Title: Clostridioides difficile DegV family protein (CD630_05670)

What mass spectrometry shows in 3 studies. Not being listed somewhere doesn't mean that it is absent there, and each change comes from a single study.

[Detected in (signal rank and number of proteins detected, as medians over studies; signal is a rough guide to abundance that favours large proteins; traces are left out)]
- cultured cells: #650 of 1600 (1 study)
- cultured cells (Clostridioides difficile with Agathobacter rectalis): #970 of 1700 (1 study)

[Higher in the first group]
- co-culture with Agathobacter rectalis vs mono-culture — Clostridioides difficile 630 grown anaerobically in mGAM medium — 1.9x (n=4)
- spores vs vegetative cells — spores of Clostridioides difficile 630 vs vegetative cells of Clostridioides difficile 630 grown in culture — 1.6x (n=3)